Title: 1-phosphatidylinositol 4,5-bisphosphate phosphodiesterase (PLCB1) in Equus caballus

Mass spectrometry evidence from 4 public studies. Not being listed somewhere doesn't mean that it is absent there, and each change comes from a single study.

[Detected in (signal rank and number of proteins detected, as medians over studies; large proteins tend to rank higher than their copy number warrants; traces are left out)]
left atrium | no. 1200 of 3100 (3 studies, 1200 to 1900)
right atrium | no. 1400 of 3900 (2 studies, 880 to 1900)
right ventricle | no. 1900 of 4600 (1 study)
superficial digital flexor tendon | no. 2600 of 4600 (1 study)